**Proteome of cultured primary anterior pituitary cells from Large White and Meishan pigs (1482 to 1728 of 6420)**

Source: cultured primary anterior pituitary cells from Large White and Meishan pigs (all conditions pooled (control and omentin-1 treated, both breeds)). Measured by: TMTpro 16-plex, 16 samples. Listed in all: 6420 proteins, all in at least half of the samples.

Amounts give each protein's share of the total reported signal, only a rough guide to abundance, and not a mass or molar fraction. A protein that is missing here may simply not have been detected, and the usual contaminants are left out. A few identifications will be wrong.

- Phospholipase A2 (PLA2G4A); 170 ppm
- 3beta-hydroxysteroid 3-dehydrogenase (HSD17B7); 170 ppm
- High mobility group protein HMG-I/HMG-Y (HMGA1); 170 ppm
- Nipsnap homolog 2 (NIPSNAP2); 170 ppm
- Uridine 5-monophosphate synthase (UMPS); 170 ppm
- Large ribosomal subunit protein mL49 (MRPL49); 170 ppm
- G protein-coupled receptor class C group 5 member C (GPRC5C); 170 ppm
- Calcium uptake protein 1, mitochondrial (MICU1); 170 ppm
- Aminoacyl tRNA synthetase complex interacting multifunctional protein 1 (AIMP1); 170 ppm
- Podocan (PODN); 170 ppm
- Holocytochrome c-type synthase (HCCS); 170 ppm
- PVR cell adhesion molecule (PVR); 170 ppm
- EFR3 homolog A (EFR3A); 170 ppm
- 1-acyl-sn-glycerol-3-phosphate acyltransferase gamma isoform X1 (AGPAT3); 170 ppm
- Squalene synthase (FDFT1); 170 ppm
- Small ribosomal subunit protein mS31 (MRPS31); 170 ppm
- Large ribosomal subunit protein eL30 (RPL30); 170 ppm
- Dihydropteridine reductase (QDPR); 170 ppm
- RAB35, member RAS onco family (RAB35); 170 ppm
- CDGSH iron-sulfur domain-containing protein 2 (CISD2); 170 ppm
- Protein PALS1 (PALS1); 170 ppm
- CD99 antigen (A0A8W4FHP1); 170 ppm
- Transcription elongation regulator 1 (TCERG1); 170 ppm
- Pseudouridine synthase 7 (PUS7); 170 ppm
- Leucine-rich repeat flightless-interacting protein 1 (LRRFIP1); 170 ppm
- Bifunctional heparan sulfate N-deacetylase/N-sulfotransferase 1 (NDST1); 170 ppm
- receptor protein-tyrosine kinase (EPHA4); 170 ppm
- Small ribosomal subunit protein uS9 (RPS16); 170 ppm
- SEC24 homolog C, COPII coat complex component (SEC24C); 170 ppm
- Elongation factor 1-delta (EEF1D); 170 ppm
- NADP-retinol dehydrogenase (RDH11); 170 ppm
- Galactokinase (GALK1); 170 ppm
- Syndecan binding protein (SDCBP); 170 ppm
- GMP synthase (glutamine-hydrolyzing) (GMPS); 170 ppm
- Chromobox 3 (LOC110261685); 170 ppm
- Lysosomal associated membrane protein 1 (LAMP1); 170 ppm
- thioredoxin-disulfide reductase (TXNRD2); 170 ppm
- ATP synthase F1 subunit delta (ATP5F1D); 170 ppm
- Stearoyl-CoA desaturase (SCD); 170 ppm
- PC4 and SFRS1-interacting protein (PSIP1); 170 ppm
- Protein transport protein SEC23 (SEC23A); 170 ppm
- Transducin beta like 2 (TBL2); 170 ppm
- Glutathione S-transferase omega-1 (GSTO1); 170 ppm
- Pro-apoptotic WT1 regulator (PAWR); 170 ppm
- isopentenyl-diphosphate Delta-isomerase (IDI1); 170 ppm
- WD repeat-containing protein 44 (WDR44); 170 ppm
- Phosphatidylinositol-3-phosphatase SAC1 (SACM1L); 170 ppm
- Ribosome-releasing factor 2, mitochondrial (GFM2); 170 ppm
- Lysophospholipid acyltransferase 7 (MBOAT7); 170 ppm
- Calcium uptake protein 2, mitochondrial (MICU2); 170 ppm
- EPS8 like 2 (EPS8L2); 170 ppm
- Spliceosome RNA helicase DDX39B (DDX39B); 170 ppm
- Parvin alpha (PARVA); 170 ppm
- Proteasome subunit beta (PSMB3); 170 ppm
- Alpha-L-fucosidase (FUCA2); 170 ppm
- Family with sequence similarity 210 member B (FAM210B); 170 ppm
- Stromal interaction molecule 1 (STIM1); 170 ppm
- Choline transporter-like protein 2 (SLC44A2); 170 ppm
- AP-3 complex subunit mu-1 (AP3M1); 170 ppm
- cAMP-dependent protein kinase type II-alpha regulatory subunit (PRKAR2A); 170 ppm
- Transmembrane protein 70 (TMEM70); 170 ppm
- Apoptosis inhibitor 5 (API5); 170 ppm
- Superoxide dismutase [Cu-Zn] (SOD1); 170 ppm
- Large ribosomal subunit protein eL38 (RPL38); 170 ppm
- La ribonucleoprotein 1, translational regulator (LARP1); 170 ppm
- V-type proton ATPase subunit C (ATP6V1C1); 170 ppm
- Isocitrate dehydrogenase (IDH3G); 170 ppm
- Transmembrane p24 trafficking protein 4 (TMED4); 170 ppm
- Polypeptide N-acetylgalactosaminyltransferase (GALNT4); 170 ppm
- Cell cycle and apoptosis regulator 2 (CCAR2); 170 ppm
- Spliceosome associated factor 1, recruiter of U4/U6.U5 tri-snRNP (SART1); 170 ppm
- NHS like 3 (NHSL3); 170 ppm
- COP9 signalosome complex subunit 4 (COPS4); 170 ppm
- Large ribosomal subunit protein eL34 (RPL34); 170 ppm
- E2 ubiquitin-conjugating enzyme (UBE2L3); 170 ppm
- PATJ crumbs cell polarity complex component (PATJ); 170 ppm
- Large ribosomal subunit protein uL16 (RPL10); 170 ppm
- Glia maturation factor (GMFB); 170 ppm
- Phenylalanine--tRNA ligase beta subunit (FARSB); 170 ppm
- Signal recognition particle subunit SRP72 (SRP72); 170 ppm
- DnaJ heat shock protein family (Hsp40) member C8 (DNAJC8); 170 ppm
- Large ribosomal subunit protein uL3m (MRPL3); 170 ppm
- ADP-ribosyl cyclase/cyclic ADP-ribose hydrolase (BST1); 160 ppm
- Rac GTPase activating protein 1 (RACGAP1); 160 ppm
- Cullin 2 (CUL2); 160 ppm
- Reticulocalbin 3 (RCN3); 160 ppm
- Calcium uniporter regulatory subunit MCUb (MCUB); 160 ppm
- Prostaglandin G/H synthase 1 (PTGS1); 160 ppm
- Cytoplasmic linker associated protein 1 (CLASP1); 160 ppm
- Sec1 family domain containing 1 (SCFD1); 160 ppm
- Mitochondrial translational initiation factor 2 (MTIF2); 160 ppm
- Coiled-coil domain-containing protein 93 (CCDC93); 160 ppm
- LPS responsive beige-like anchor protein (LRBA); 160 ppm
- D-3-phosphoglycerate dehydrogenase (PHGDH); 160 ppm
- ATPase H+ transporting accessory protein 1 (ATP6AP1); 160 ppm
- Ubiquitin thioesterase (OTUB1); 160 ppm
- PRA1 family protein 3 (ARL6IP5); 160 ppm
- Ubiquitin carboxyl-terminal hydrolase (USP10); 160 ppm
- SEC23 interacting protein (SEC23IP); 160 ppm
- Non-SMC condensin I complex subunit G (NCAPG); 160 ppm
- Hypoxanthine-guanine phosphoribosyltransferase (HPRT1); 160 ppm
- Rap1 GTPase-GDP dissociation stimulator 1 (RAP1GDS1); 160 ppm
- Rho GTPase activating protein 1 (ARHGAP1); 160 ppm
- Phospholipase A-2-activating protein isoform 1 (PLAA); 160 ppm
- Mitochondrial ribosomal protein S35 (MRPS35); 160 ppm
- Synapse-associated protein 1 (SYAP1); 160 ppm
- Adducin 1 (ADD1); 160 ppm
- m7GpppX diphosphatase (DCPS); 160 ppm
- methylcrotonoyl-CoA carboxylase (MCCC2); 160 ppm
- Serine/threonine-protein phosphatase 2A 55 kDa regulatory subunit B alpha isoform (PPP2R2A); 160 ppm
- Ras-related protein R-Ras2 (RRAS2); 160 ppm
- Proteasome subunit alpha type (PSMA5); 160 ppm
- ADP-ribosylation factor (ARF4); 160 ppm
- Large ribosomal subunit protein bL9m (MRPL9); 160 ppm
- Sarcolemma associated protein (SLMAP); 160 ppm
- ATP binding cassette subfamily C member 13 (ABCC13); 160 ppm
- Translocon-associated protein subunit alpha (SSR1); 160 ppm
- Complex III subunit 9 (UQCR10); 160 ppm
- Cell migration inducing hyaluronidase 2 (CEMIP2); 160 ppm
- Thiopurine S-methyltransferase (TPMT); 160 ppm
- Purine rich element binding protein A (PURA); 160 ppm
- Phosphatidylinositol binding clathrin assembly protein (PICALM); 160 ppm
- Sortilin related VPS10 domain containing receptor 2 (SORCS2); 160 ppm
- Ras-related protein Ral-B (RALB); 160 ppm
- PDGFA associated protein 1 (PDAP1); 160 ppm
- Intersectin 1 (ITSN1); 160 ppm
- Adenylosuccinate synthetase isozyme 2 (ADSS2); 160 ppm
- Insulin like growth factor 2 mRNA binding protein 2 (IGF2BP2); 160 ppm
- F-actin-capping protein subunit alpha-2 (CAPZA2); 160 ppm
- Ubiquinone biosynthesis protein (COQ9); 160 ppm
- PDZ domain-containing protein (AHNAK2); 160 ppm
- Ecm29 proteasome adaptor and scaffold (ECPAS); 160 ppm
- 2-oxoisovalerate dehydrogenase subunit alpha (BCKDHA); 160 ppm
- RAB8A, member RAS onco family (RAB8A); 160 ppm
- Coiled-coil domain-containing protein 22 (CCDC22); 160 ppm
- Nuclear FMR1 interacting protein 2 (NUFIP2); 160 ppm
- Actin-related protein 2/3 complex subunit 5 (ARPC5); 160 ppm
- Signal transducer and activator of transcription 3 (STAT3); 160 ppm
- ADP-ribosylation factor-like protein 1 (ARL1); 160 ppm
- Dual specificity mitogen-activated protein kinase kinase 1 (MAP2K1); 160 ppm
- phenylalanine--tRNA ligase (FARSA); 160 ppm
- Beta-1,3-galactosyl-O-glycosyl-glycoprotein beta-1,6-N-acetylglucosaminyltransferase (GCNT1); 160 ppm
- Coatomer subunit epsilon (COPE); 160 ppm
- Nucleolar and coiled-body phosphoprotein 1 (NOLC1); 160 ppm
- VPS26, retromer complex component A (VPS26A); 160 ppm
- NAD(P)H-hydrate epimerase (NAXE); 160 ppm
- folate gamma-glutamyl hydrolase (GGH); 160 ppm
- Lysosomal associated membrane protein 2 (LAMP2); 160 ppm
- Microtubule crosslinking factor 1 (MTCL1); 160 ppm
- Heme-binding protein 1 (HEBP1); 160 ppm
- Growth hormone-inducible transmembrane protein (GHITM); 160 ppm
- Reticulon 4 interacting protein 1 (RTN4IP1); 160 ppm
- Sorting nexin (SNX9); 160 ppm
- Exosome RNA helicase MTR4 (MTREX); 160 ppm
- Optineurin (OPTN); 160 ppm
- 39S ribosomal protein L48, mitochondrial (MRPL48); 160 ppm
- Asporin (ASPN); 160 ppm
- Rho GTPase-activating protein 29 (ARHGAP29); 160 ppm
- RNA binding motif protein 39 (RBM39); 160 ppm
- Acyl carrier protein (NDUFAB1); 160 ppm
- Mitochondrial pyruvate carrier (MPC2); 160 ppm
- Protein ABHD11 (ABHD11); 160 ppm
- Ubiquinol-cytochrome c reductase complex assembly factor 1 (UQCC1); 160 ppm
- Thyroid hormone receptor interactor 11 (TRIP11); 160 ppm
- Glutaryl-CoA dehydrogenase, mitochondrial (GCDH); 160 ppm
- rRNA adenine N(6)-methyltransferase (TFB1M); 160 ppm
- Acidic leucine-rich nuclear phosphoprotein 32 family member (ANP32B); 160 ppm
- Flavin-containing monooxygenase (FMO2); 160 ppm
- Glycerol-3-phosphate dehydrogenase (GPD1L); 160 ppm
- Thioredoxin related transmembrane protein 4 (TMX4); 160 ppm
- Dihydrofolate reductase (DHFR); 160 ppm
- Large ribosomal subunit protein uL4m (MRPL4); 160 ppm
- Large ribosomal subunit protein uL5 (RPL11); 160 ppm
- Large ribosomal subunit protein mL64 (GADD45GIP1); 150 ppm
- Serine peptidase inhibitor, Kunitz type 1 (SPINT1); 150 ppm
- Sepiapterin reductase (SPR); 150 ppm
- Oxidoreductase HTATIP2 (HTATIP2); 150 ppm
- Poly(rC) binding protein 2 (PCBP2); 150 ppm
- Signal transducer and activator of transcription 5A (STAT5A); 150 ppm
- peptidylprolyl isomerase (PPID); 150 ppm
- Large ribosomal subunit protein eL27 (RPL27); 150 ppm
- COP9 signalosome complex subunit 2 (COPS2); 150 ppm
- Lactamase beta (LACTB); 150 ppm
- NOP58 ribonucleoprotein (NOP58); 150 ppm
- Polycystin-2 (PKD2); 150 ppm
- EF-hand calcium binding domain 14 (EFCAB14); 150 ppm
- Proteasome subunit alpha type (PSMA2); 150 ppm
- S-(hydroxymethyl)glutathione dehydrogenase (ADH5); 150 ppm
- Chromosome 9 C1orf116 homolog (C9H1orf116); 150 ppm
- DNA mismatch repair protein (MSH6); 150 ppm
- Mitogen-activated protein kinase kinase kinase 5 (MAP3K5); 150 ppm
- Renin receptor (ATP6AP2); 150 ppm
- long-chain-fatty-acid--CoA ligase (SLC27A4); 150 ppm
- Elongation factor Ts, mitochondrial (TSFM); 150 ppm
- Inner nuclear membrane protein Man1 isoform 1 (LEMD3); 150 ppm
- Monoglyceride lipase (MGLL); 150 ppm
- Required for meiotic nuclear division 1 homolog (RMND1); 150 ppm
- Gamma-soluble NSF attachment protein (NAPG); 150 ppm
- Proteasome subunit alpha type (PSMA4); 150 ppm
- Eukaryotic translation initiation factor 2A (EIF2A); 150 ppm
- Transmembrane protein 109 (TMEM109); 150 ppm
- Aspartate aminotransferase, cytoplasmic (GOT1); 150 ppm
- Laminin G domain-containing protein (A0A8W4FCZ3); 150 ppm
- U1 small nuclear ribonucleoprotein 70 kDa (SNRNP70); 150 ppm
- Adhesion G protein-coupled receptor E5 (ADGRE5); 150 ppm
- SWI/SNF related, matrix associated, actin dependent regulator of chromatin subfamily c member 1 (SMARCC1); 150 ppm
- Discoidin, CUB and LCCL domain containing 2 (DCBLD2); 150 ppm
- Multiple coagulation factor deficiency 2, ER cargo receptor complex subunit (MCFD2); 150 ppm
- non-specific serine/threonine protein kinase (CSNK1A1); 150 ppm
- Tumor suppressor candidate 3 (TUSC3); 150 ppm
- Large ribosomal subunit protein eL15 (RPL15); 150 ppm
- PDS5 cohesin associated factor A (PDS5A); 150 ppm
- Protein MTO1 homolog, mitochondrial (MTO1); 150 ppm
- Alpha-1,6-mannosyl-glycoprotein 2-beta-N-acetylglucosaminyltransferase (MGAT2); 150 ppm
- Paralemmin-1 (PALM); 150 ppm
- NADH dehydrogenase [ubiquinone] iron-sulfur protein 8, mitochondrial (NDUFS8); 150 ppm
- TPD52 like 2 (TPD52L2); 150 ppm
- Ran GTPase activating protein 1 (RANGAP1); 150 ppm
- Glycoprotein 2 (GP2); 150 ppm
- Cystathionine gamma-lyase (CTH); 150 ppm
- Growth factor receptor bound protein 2 (GRB2); 150 ppm
- Small nuclear ribonucleoprotein polypeptide A (SNRPA1); 150 ppm
- E3 UFM1-protein ligase 1 (UFL1); 150 ppm
- Jupiter microtubule associated homolog 2 (JPT2); 150 ppm
- Tubulin-specific chaperone A (TBCA); 150 ppm
- Heat shock 70 kDa protein 6 (HSPA6); 150 ppm
- Nuclear pore complex protein Nup98-Nup96 (NUP98); 150 ppm
- Mitochondrial carnitine/acylcarnitine carrier protein (SLC25A20); 150 ppm
- Cell division cycle 40 (CDC40); 150 ppm
- RNA helicase (DDX42); 150 ppm
- PRKR-like endoplasmic reticulum kinase (EIF2AK3); 150 ppm
- LLGL scribble cell polarity complex component 2 (LLGL2); 150 ppm
- Slit guidance ligand 2 (SLIT2); 150 ppm
- UV excision repair protein RAD23 (RAD23A); 150 ppm
- Prostaglandin reductase 3 (PTGR3); 150 ppm
- Valine--tRNA ligase, mitochondrial (VARS2); 150 ppm
- E3 ubiquitin-protein ligase UHRF (UHRF1); 150 ppm
- Pre-mRNA-processing factor 19 (PRPF19); 150 ppm
- Peptidase S1 domain-containing protein (LOC100621820); 150 ppm
- Staufen double-stranded RNA binding protein 1 (STAU1); 150 ppm
- Cytochrome c oxidase subunit 7A2 like (COX7A2L); 150 ppm
- Vacuolar protein-sorting-associated protein 36 (VPS36); 150 ppm
- Hexose-6-phosphate dehydrogenase/glucose 1-dehydrogenase (H6PD); 150 ppm
- dimethylargininase (DDAH2); 150 ppm
- NADH-ubiquinone oxidoreductase chain 2 (MT-ND2); 150 ppm
- Sorting nexin-17 (SNX17); 150 ppm
- Superkiller complex protein 8 (SKIC8); 150 ppm